**Danio rerio syncripl – Synaptotagmin binding, cytoplasmic RNA interacting protein, like isoform X3**

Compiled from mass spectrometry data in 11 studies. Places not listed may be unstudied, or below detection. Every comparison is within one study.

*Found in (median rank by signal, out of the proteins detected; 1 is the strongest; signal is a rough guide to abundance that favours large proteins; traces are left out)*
• liver: no. 430 of 5200 (1 study)
• PAC2 cells: no. 650 of 6400 (1 study)
• ventricle: no. 1000 of 5000 (1 study)
• endothelial cells: no. 700 of 2000 (1 study)
• atrium: no. 1200 of 5300 (1 study)
• sperm: no. 1400 of 4700 (1 study)
• heart: no. 690 of 1200 (1 study)
• larva: no. 1300 of 3700 (2 studies, 670 to 1900)
• eye: no. 1200 of 2700 (1 study)
• embryo: no. 1000 of 1500 (1 study)
• larval trunk: no. 2400 of 5700 (1 study)

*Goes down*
• day 28 (late stationary phase) vs day 4 (early exponential phase) [zebrafish PAC2 embryonic cell line cultured cells]: 2.2× (n=3)
• day 18 (early stationary phase) vs day 7 (mid-exponential phase) [zebrafish PAC2 embryonic cell line cultured cells]: 1.7× (n=3)